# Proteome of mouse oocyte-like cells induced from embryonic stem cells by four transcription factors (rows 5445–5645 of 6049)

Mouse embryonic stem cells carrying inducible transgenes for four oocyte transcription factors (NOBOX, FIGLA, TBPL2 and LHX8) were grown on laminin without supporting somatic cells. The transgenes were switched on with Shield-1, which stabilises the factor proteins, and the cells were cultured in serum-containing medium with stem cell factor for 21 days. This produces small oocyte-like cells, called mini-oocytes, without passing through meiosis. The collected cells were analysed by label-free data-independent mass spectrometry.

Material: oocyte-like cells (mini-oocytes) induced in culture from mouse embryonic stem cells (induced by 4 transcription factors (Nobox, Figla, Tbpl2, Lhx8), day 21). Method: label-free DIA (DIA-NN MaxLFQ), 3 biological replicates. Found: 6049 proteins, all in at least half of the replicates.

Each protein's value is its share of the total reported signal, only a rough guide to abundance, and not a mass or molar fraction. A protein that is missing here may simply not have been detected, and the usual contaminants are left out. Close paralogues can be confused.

| rank | gene | protein | amount (ppm) | seen in |
| --- | --- | --- | --- | --- |
| 5445 | Bbs7 | BBSome complex member BBS7 | 1.4 | 3/3 |
| 5446 | Rabepk | Rab9 effector protein with kelch motifs | 1.4 | 3/3 |
| 5447 | Bmp2k | BMP-2-inducible protein kinase | 1.4 | 3/3 |
| 5448 | C1d | Nuclear nucleic acid-binding protein C1D | 1.4 | 3/3 |
| 5449 | Tbc1d24 | TBC1 domain family member 24 | 1.3 | 3/3 |
| 5450 | Arhgef26 | Rho guanine nucleotide exchange factor 26 | 1.3 | 3/3 |
| 5451 | Ebna1bp2 | Probable rRNA-processing protein EBP2 | 1.3 | 3/3 |
| 5452 | Trmt10a | tRNA methyltransferase 10 homolog A | 1.3 | 3/3 |
| 5453 | Memo1 | Protein MEMO1 | 1.3 | 2/3 |
| 5454 | Ppcdc | Phosphopantothenoylcysteine decarboxylase | 1.3 | 2/3 |
| 5455 | Macroh2a2 | Core histone macro-H2A.2 | 1.3 | 3/3 |
| 5456 | Llgl1 | Lethal(2) giant larvae protein homolog 1 | 1.3 | 3/3 |
| 5457 | Ano6 | Anoctamin | 1.3 | 3/3 |
| 5458 | Ctnnd2 | Catenin delta-2 | 1.3 | 2/3 |
| 5459 | Aatf | Protein AATF | 1.3 | 2/3 |
| 5460 | Rgp1 | RAB6A-GEF complex partner protein 2 | 1.3 | 3/3 |
| 5461 | Casp2 | Caspase-2 | 1.3 | 3/3 |
| 5462 | Map4k2 | non-specific serine/threonine protein kinase | 1.3 | 3/3 |
| 5463 | Shank2 | SH3 and multiple ankyrin repeat domains 2 | 1.3 | 3/3 |
| 5464 | Necab2 | N-terminal EF-hand calcium-binding protein 2 | 1.3 | 3/3 |
| 5465 | Nsrp1 | Nuclear speckle splicing regulatory protein 1 | 1.3 | 3/3 |
| 5466 | Zswim7 | Zinc finger SWIM domain-containing protein 7 | 1.3 | 3/3 |
| 5467 | Nfkb1 | Nuclear factor NF-kappa-B p105 subunit | 1.3 | 3/3 |
| 5468 | Fancm | Fanconi anemia group M protein homolog | 1.3 | 3/3 |
| 5469 | Szt2 | KICSTOR complex protein SZT2 | 1.3 | 3/3 |
| 5470 | Ptgr3 | Prostaglandin reductase-3 | 1.3 | 3/3 |
| 5471 | Pdlim3 | PDZ and LIM domain protein 3 | 1.3 | 3/3 |
| 5472 | Q9D9H8 | Mitochondrial protein C2orf69 homolog | 1.3 | 3/3 |
| 5473 | Uck2 | Uridine-cytidine kinase 2 | 1.3 | 2/3 |
| 5474 | Fez2 | Fasciculation and elongation protein zeta-2 | 1.3 | 3/3 |
| 5475 | Alkbh3 | Alpha-ketoglutarate-dependent dioxygenase alkB homolog 3 | 1.3 | 3/3 |
| 5476 | Tle3 | Transducin-like enhancer protein 3 | 1.3 | 2/3 |
| 5477 | Rnaseh2c | Ribonuclease H2 subunit C | 1.3 | 3/3 |
| 5478 | Mms22l | Protein MMS22-like | 1.3 | 3/3 |
| 5479 | Pde3a | cGMP-inhibited 3',5'-cyclic phosphodiesterase 3A | 1.3 | 3/3 |
| 5480 | Iqsec2 | IQ motif and SEC7 domain-containing protein 2 | 1.3 | 3/3 |
| 5481 | Rfx5 | DNA-binding protein Rfx5 | 1.3 | 2/3 |
| 5482 | Ahr | Aryl hydrocarbon receptor | 1.3 | 2/3 |
| 5483 | Pde1c | Dual specificity calcium/calmodulin-dependent 3',5'-cyclic nucleotide phosphodiesterase 1C | 1.3 | 3/3 |
| 5484 | Lrrc8b | Volume-regulated anion channel subunit LRRC8B | 1.3 | 3/3 |
| 5485 | Pwp2 | Periodic tryptophan protein 2 homolog | 1.3 | 3/3 |
| 5486 | Ccdc59 | Thyroid transcription factor 1-associated protein 26 | 1.3 | 3/3 |
| 5487 | Kank2 | KN motif and ankyrin repeat domain-containing protein 2 | 1.3 | 3/3 |
| 5488 | Sap30bp | SAP30-binding protein | 1.3 | 2/3 |
| 5489 | Ap4s1 | AP-4 complex subunit sigma-1 | 1.3 | 3/3 |
| 5490 | Limk1 | LIM domain kinase 1 | 1.3 | 3/3 |
| 5491 | Oard1 | ADP-ribose glycohydrolase OARD1 | 1.3 | 3/3 |
| 5492 | Klhl41 | Kelch-like protein 41 | 1.3 | 3/3 |
| 5493 | Sult4a1 | Sulfotransferase 4A1 | 1.3 | 3/3 |
| 5494 | Cask | Peripheral plasma membrane protein CASK | 1.3 | 3/3 |
| 5495 | Arhgap35 | Rho GTPase-activating protein 35 | 1.3 | 3/3 |
| 5496 | Tdrd9 | ATP-dependent RNA helicase TDRD9 | 1.3 | 2/3 |
| 5497 | Klhl42 | Kelch-like protein 42 | 1.3 | 2/3 |
| 5498 | Klc1 | Kinesin light chain | 1.3 | 2/3 |
| 5499 | Prpf18 | Pre-mRNA-splicing factor 18 | 1.2 | 2/3 |
| 5500 | Sesn1 | Sestrin-1 | 1.2 | 2/3 |
| 5501 | Tmem120b | Transmembrane protein 120B | 1.2 | 3/3 |
| 5502 | Nebl | Nebulette | 1.2 | 3/3 |
| 5503 | Timm17b | Translocase of inner mitochondrial membrane 17b | 1.2 | 3/3 |
| 5504 | Pfkfb1 | 6-phosphofructo-2-kinase/fructose-2,6-bisphosphatase 1 | 1.2 | 2/3 |
| 5505 | Cachd1 | VWFA and cache domain-containing protein 1 | 1.2 | 3/3 |
| 5506 | Depdc5 | GATOR1 complex protein DEPDC5 | 1.2 | 3/3 |
| 5507 | Smyd3 | Histone-lysine N-methyltransferase SMYD3 | 1.2 | 3/3 |
| 5508 | Pfkfb4 | 6-phosphofructo-2-kinase/fructose-2,6-bisphosphatase 4 | 1.2 | 3/3 |
| 5509 | Msrb3 | Methionine-R-sulfoxide reductase B3, mitochondrial | 1.2 | 3/3 |
| 5510 | Alg1 | Chitobiosyldiphosphodolichol beta-mannosyltransferase | 1.2 | 3/3 |
| 5511 | Ccnk | Cyclin-K | 1.2 | 3/3 |
| 5512 | Baz1a | Bromodomain adjacent to zinc finger domain protein 1A | 1.2 | 2/3 |
| 5513 | Rnf181 | E3 ubiquitin-protein ligase RNF181 | 1.2 | 2/3 |
| 5514 | Cybc1 | Cytochrome b-245 chaperone 1 | 1.2 | 2/3 |
| 5515 | Recql | ATP-dependent DNA helicase Q1 | 1.2 | 3/3 |
| 5516 | Wdr70 | WD repeat-containing protein 70 | 1.2 | 3/3 |
| 5517 | Cblb | E3 ubiquitin-protein ligase CBL-B | 1.2 | 3/3 |
| 5518 | Gon4l | GON-4-like protein | 1.2 | 3/3 |
| 5519 | Podn | Podocan | 1.2 | 3/3 |
| 5520 | Josd2 | Josephin-2 | 1.2 | 3/3 |
| 5521 | Map3k1 | Mitogen-activated protein kinase kinase kinase 1 | 1.2 | 3/3 |
| 5522 | Zc4h2 | Zinc finger C4H2 domain-containing protein | 1.2 | 3/3 |
| 5523 | Cnnm2 | Metal transporter CNNM2 | 1.2 | 3/3 |
| 5524 | Prkab2 | 5'-AMP-activated protein kinase subunit beta-2 | 1.2 | 3/3 |
| 5525 | Rbm3 | RNA-binding protein 3 | 1.2 | 2/3 |
| 5526 | Ap5m1 | AP-5 complex subunit mu-1 | 1.2 | 3/3 |
| 5527 | Dcaf10 | DDB1- and CUL4-associated factor 10 | 1.2 | 3/3 |
| 5528 | Ogg1 | N-glycosylase/DNA lyase | 1.2 | 3/3 |
| 5529 | Dennd3 | DENN domain-containing protein 3 | 1.2 | 2/3 |
| 5530 | Pawr | PRKC apoptosis WT1 regulator protein | 1.1 | 3/3 |
| 5531 | Eef1akmt2 | EEF1A lysine methyltransferase 2 | 1.1 | 3/3 |
| 5532 | Mbtps1 | Membrane-bound transcription factor site-1 protease | 1.1 | 3/3 |
| 5533 | Ccnt1 | Cyclin-T1 | 1.1 | 3/3 |
| 5534 | Card14 | Caspase recruitment domain-containing protein 14 | 1.1 | 3/3 |
| 5535 | Parp2 | Poly [ADP-ribose] polymerase 2 | 1.1 | 3/3 |
| 5536 | Mapk7 | Mitogen-activated protein kinase 7 | 1.1 | 3/3 |
| 5537 | Mark3 | MAP/microtubule affinity-regulating kinase 3 | 1.1 | 3/3 |
| 5538 | Trub1 | Pseudouridylate synthase TRUB1 | 1.1 | 3/3 |
| 5539 | Abca1 | Phospholipid-transporting ATPase ABCA1 | 1.1 | 3/3 |
| 5540 | Mtnd5 | NADH-ubiquinone oxidoreductase chain 5 | 1.1 | 2/3 |
| 5541 | Xpo4 | Exportin-4 | 1.1 | 3/3 |
| 5542 | Fancd2 | Fanconi anemia group D2 protein homolog | 1.1 | 3/3 |
| 5543 | Brat1 | Integrator complex assembly factor BRAT1 | 1.1 | 3/3 |
| 5544 | Rad51ap2 | RAD51 associated protein 2 | 1.1 | 2/3 |
| 5545 | Otud5 | OTU domain-containing protein 5 | 1.1 | 3/3 |
| 5546 | Ccpg1 | Cell cycle progression protein 1 | 1.1 | 3/3 |
| 5547 | Rnf146 | E3 ubiquitin-protein ligase RNF146 | 1.1 | 3/3 |
| 5548 | Mpnd | MPN domain containing | 1.1 | 3/3 |
| 5549 | Ncor1 | Nuclear receptor corepressor 1 | 1.1 | 3/3 |
| 5550 | Snip1 | Smad nuclear-interacting protein 1 | 1.1 | 3/3 |
| 5551 | Aifm2 | Ferroptosis suppressor protein 1 | 1.1 | 3/3 |
| 5552 | Ptprg | Receptor-type tyrosine-protein phosphatase gamma | 1.1 | 2/3 |
| 5553 | Nr2f2 | COUP transcription factor 2 | 1.1 | 2/3 |
| 5554 | Talpid3 | Protein TALPID3 | 1.1 | 2/3 |
| 5555 | Ccnyl1 | Cyclin-Y-like protein 1 | 1.1 | 2/3 |
| 5556 | Med26 | Mediator of RNA polymerase II transcription subunit 26 | 1.1 | 3/3 |
| 5557 | Itfg2 | KICSTOR complex protein ITFG2 | 1.1 | 3/3 |
| 5558 | Wdr89 | WD repeat-containing protein 89 | 1.1 | 3/3 |
| 5559 | Phlpp1 | PH domain leucine-rich repeat-containing protein phosphatase 1 | 1.1 | 3/3 |
| 5560 | Tmem192 | Transmembrane protein 192 | 1.1 | 2/3 |
| 5561 | Peg3 | Paternally-expressed gene 3 protein | 1.1 | 2/3 |
| 5562 | Prrc2b | Proline-rich coiled-coil 2B | 1.1 | 3/3 |
| 5563 | Hdac4 | Histone deacetylase 4 | 1.1 | 3/3 |
| 5564 | Ccdc157 | Coiled-coil domain-containing protein 157 | 1.1 | 3/3 |
| 5565 | Arid2 | AT-rich interactive domain-containing protein 2 | 1.1 | 3/3 |
| 5566 | Dmd | Dystrophin | 1.1 | 3/3 |
| 5567 | Pcdh19 | Protocadherin-19 | 1.1 | 2/3 |
| 5568 | Trmt6 | tRNA (adenine(58)-N(1))-methyltransferase non-catalytic subunit TRM6 | 1.1 | 3/3 |
| 5569 | Gramd4 | GRAM domain-containing protein 4 | 1.1 | 3/3 |
| 5570 | Bltp2 | Bridge-like lipid transfer protein family member 2 | 1.1 | 3/3 |
| 5571 | Fastkd1 | FAST kinase domain-containing protein 1, mitochondrial | 1 | 3/3 |
| 5572 | Noa1 | Nitric oxide-associated protein 1 | 1 | 3/3 |
| 5573 | Slc2a8 | Solute carrier family 2, facilitated glucose transporter member 8 | 1 | 3/3 |
| 5574 | Srfbp1 | Serum response factor-binding protein 1 | 1 | 3/3 |
| 5575 | Stk36 | Serine/threonine-protein kinase 36 | 1 | 3/3 |
| 5576 | Atp13a2 | Polyamine-transporting ATPase 13A2 | 1 | 3/3 |
| 5577 | Smg9 | Nonsense-mediated mRNA decay factor SMG9 | 1 | 2/3 |
| 5578 | Arap2 | Arf-GAP with Rho-GAP domain, ANK repeat and PH domain-containing protein 2 | 1 | 3/3 |
| 5579 | Banp | Protein BANP | 1 | 3/3 |
| 5580 | Rnf6 | E3 ubiquitin-protein ligase RNF6 | 1 | 3/3 |
| 5581 | Traf3ip1 | TRAF3-interacting protein 1 | 1 | 3/3 |
| 5582 | Ccdc181 | Coiled-coil domain-containing protein 181 | 1 | 2/3 |
| 5583 | U2af2 | Splicing factor U2AF 65 kDa subunit | 1 | 3/3 |
| 5584 | Brca1 | Breast cancer type 1 susceptibility protein homolog | 1 | 3/3 |
| 5585 | Nrg1 | Pro-neuregulin-1, membrane-bound isoform | 1 | 3/3 |
| 5586 | Depdc7 | DEP domain-containing protein 7 | 1 | 3/3 |
| 5587 | Polr3k | DNA-directed RNA polymerase III subunit RPC10 | 1 | 3/3 |
| 5588 | Ccdc69 | Coiled-coil domain-containing protein 69 | 1 | 2/3 |
| 5589 | Serac1 | Protein SERAC1 | 1 | 3/3 |
| 5590 | Smc1b | Structural maintenance of chromosomes protein 1B | 1 | 3/3 |
| 5591 | Sfxn5 | Sideroflexin-5 | 1 | 2/3 |
| 5592 | Ubxn2a | UBX domain-containing protein 2A | 1 | 3/3 |
| 5593 | Lmtk2 | Serine/threonine-protein kinase LMTK2 | 1 | 3/3 |
| 5594 | Cirbp | Cold-inducible RNA-binding protein | 1 | 3/3 |
| 5595 | Med25 | Mediator of RNA polymerase II transcription subunit 25 | 1 | 3/3 |
| 5596 | Tigar | Fructose-2,6-bisphosphatase TIGAR | 1 | 3/3 |
| 5597 | Zftraf1 | Zinc finger TRAF-type-containing protein 1 | 1 | 2/3 |
| 5598 | Ipo13 | Importin-13 | 1 | 3/3 |
| 5599 | Ehmt1 | Histone-lysine N-methyltransferase EHMT1 | 1 | 3/3 |
| 5600 | Syt7 | Synaptotagmin-7 | 1 | 3/3 |
| 5601 | Zfp955a | Zinc finger protein 422, related sequence 1 | 1 | 2/3 |
| 5602 | Trir | Telomerase RNA component interacting RNase | 0.99 | 3/3 |
| 5603 | Nrbf2 | Nuclear receptor-binding factor 2 | 0.99 | 3/3 |
| 5604 | Plxnc1 | Plexin-C1 | 0.99 | 3/3 |
| 5605 | Wac | WW domain-containing adapter protein with coiled-coil | 0.99 | 3/3 |
| 5606 | Ddx49 | Probable ATP-dependent RNA helicase DDX49 | 0.99 | 3/3 |
| 5607 | Eepd1 | Endonuclease/exonuclease/phosphatase family domain-containing protein 1 | 0.99 | 3/3 |
| 5608 | Tecpr1 | Tectonin beta-propeller repeat-containing protein 1 | 0.99 | 3/3 |
| 5609 | Mterf3 | Transcription termination factor 3, mitochondrial | 0.98 | 3/3 |
| 5610 | Snx19 | Sorting nexin-19 | 0.98 | 2/3 |
| 5611 | Iws1 | Protein IWS1 homolog | 0.98 | 2/3 |
| 5612 | Erich1 | Glutamate rich 1 | 0.98 | 2/3 |
| 5613 | Decr2 | Peroxisomal 2,4-dienoyl-CoA reductase [(3E)-enoyl-CoA-producing] | 0.98 | 3/3 |
| 5614 | Guf1 | Translation factor Guf1, mitochondrial | 0.97 | 3/3 |
| 5615 | Apba2 | Amyloid-beta A4 precursor protein-binding family A member 2 | 0.97 | 3/3 |
| 5616 | Prelid1 | PRELI domain-containing protein 1, mitochondrial | 0.97 | 2/3 |
| 5617 | Ciao3 | Cytosolic iron-sulfur assembly component 3 | 0.97 | 2/3 |
| 5618 | Nudt15 | Nucleotide triphosphate diphosphatase NUDT15 | 0.97 | 3/3 |
| 5619 | Lhx8 | LIM/homeobox protein Lhx8 | 0.97 | 2/3 |
| 5620 | Kdm5b | Lysine-specific demethylase 5B | 0.97 | 3/3 |
| 5621 | Setd6 | N-lysine methyltransferase SETD6 | 0.96 | 3/3 |
| 5622 | Tbc1d31 | TBC1 domain family member 31 | 0.96 | 3/3 |
| 5623 | Fignl1 | Fidgetin-like protein 1 | 0.96 | 2/3 |
| 5624 | Dvl2 | Segment polarity protein dishevelled homolog DVL-2 | 0.95 | 3/3 |
| 5625 | Wdr55 | WD repeat-containing protein 55 | 0.95 | 3/3 |
| 5626 | Cep250 | Centrosome-associated protein CEP250 | 0.95 | 3/3 |
| 5627 | Rcor2 | REST corepressor 2 | 0.95 | 3/3 |
| 5628 | Strip2 | Striatin-interacting proteins 2 | 0.95 | 3/3 |
| 5629 | Invs | Inversin | 0.95 | 3/3 |
| 5630 | Sec24a | Protein transport protein Sec24A | 0.94 | 3/3 |
| 5631 | Ccdc12 | Coiled-coil domain-containing protein 12 | 0.94 | 3/3 |
| 5632 | Aamp | Angio-associated migratory cell protein | 0.93 | 3/3 |
| 5633 | Thoc6 | THO complex subunit 6 homolog | 0.93 | 2/3 |
| 5634 | St3gal5 | Lactosylceramide alpha-2,3-sialyltransferase | 0.93 | 2/3 |
| 5635 | Zfyve9 | Zinc finger FYVE domain-containing protein | 0.93 | 2/3 |
| 5636 | Rcn1 | Reticulocalbin-1 | 0.93 | 3/3 |
| 5637 | Ptpn2 | Tyrosine-protein phosphatase non-receptor type 2 | 0.93 | 3/3 |
| 5638 | Gpatch1 | G patch domain-containing protein 1 | 0.92 | 3/3 |
| 5639 | Hba | Hemoglobin subunit alpha | 0.92 | 2/3 |
| 5640 | Pgap6 | Post-GPI attachment to proteins factor 6 | 0.92 | 2/3 |
| 5641 | Znf385a | Zinc finger protein 385A | 0.92 | 3/3 |
| 5642 | Frmpd4 | FERM and PDZ domain-containing protein 4 | 0.92 | 3/3 |
| 5643 | Nop53 | Ribosome biogenesis protein NOP53 | 0.91 | 2/3 |
| 5644 | Smad3 | Mothers against decapentaplegic homolog 3 | 0.91 | 2/3 |
| 5645 | Aldh1b1 | Aldehyde dehydrogenase X, mitochondrial | 0.91 | 3/3 |